GLYMA_07G214700 (caffeoyl-CoA O-methyltransferase) in Glycine max

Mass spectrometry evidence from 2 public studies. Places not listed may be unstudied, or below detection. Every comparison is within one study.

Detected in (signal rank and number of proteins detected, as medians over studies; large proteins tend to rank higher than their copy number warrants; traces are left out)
• root [no. 240 of 5500 (1 study)]

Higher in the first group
• Tetranychus urticae infestation (21 days) vs not infested — leaves of soybean plants (Glycine max) — 2.9× (n=3)

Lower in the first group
• flooding (2 days) vs non-flooded, in wild type — roots including hypocotyl of 4-day-old soybean seedlings, cultivar Enrei — 1.6× (n=3)